**Mus musculus Gastrotropin (Fabp6)**

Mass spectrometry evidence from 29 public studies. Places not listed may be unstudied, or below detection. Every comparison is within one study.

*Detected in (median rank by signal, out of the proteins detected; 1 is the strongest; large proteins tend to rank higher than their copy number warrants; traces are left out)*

small intestine epithelium; no. 3 of 4200 (2 studies, 2 to 4)
ileum; no. 6 of 1600 (3 studies, 2 to 49)
ileum (Mus musculus with Schistosoma mansoni); no. 7 of 1100 (1 study)
small intestine; no. 33 of 6000 (2 studies, 7 to 59)
cecum; no. 150 of 4200 (1 study)
intestine; no. 260 of 7800 (2 studies, 19 to 510)
intestinal juice; no. 74 of 360 (1 study)
intestinal crypts; no. 370 of 3800 (2 studies, 150 to 580)
feces (microbial community with Mus musculus); no. 260 of 750 (1 study)
urine; no. 360 of 1300 (2 studies, 360 to 370)
intestinal epithelial cells; no. 1000 of 7300 (1 study)
jejunum; no. 830 of 4500 (2 studies, 3 to 1700)
feces; no. 500 of 990 (1 study)
cecal contents (microbial community with Mus musculus); no. 860 of 1800 (1 study)
distal colon; no. 2000 of 6000 (1 study)
large intestine; no. 2400 of 7300 (1 study)
colon; no. 3100 of 6100 (4 studies, 1200 to 3500)
thymus; no. 4200 of 7900 (2 studies, 4100 to 4300)

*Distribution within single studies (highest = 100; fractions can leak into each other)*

small intestine 100, large intestine 2, stomach 1

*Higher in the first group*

wild-type C. rodentium-attached cells (6 dpi) vs uninfected — EpCAM+ colonic epithelial cells sorted from distal colon of C57BL/6 mice — 1.4× (n=3)
wild-type Citrobacter rodentium infection vs uninfected — intestinal epithelial cells isolated from the colon of mice — 3.8× (n=2)
infection with Citrobacter rodentium lacking Map and EspF vs uninfected — intestinal epithelial cells isolated from the colon of mice — 5.4× (n=2)
proximal tubule megalin deletion vs Cre-negative control, before cardiac arrest and CPR — 24 h urine collections from adult LRP2(fl/fl);apoE-Cre mice — 5.1× (n=2)

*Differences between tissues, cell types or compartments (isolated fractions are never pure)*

cTECs vs mTECs — Mus musculus — 3.7× lower (n=3)
Lgr5-high cells vs Lgr5-low cells — Mus musculus — 4× lower (n=12)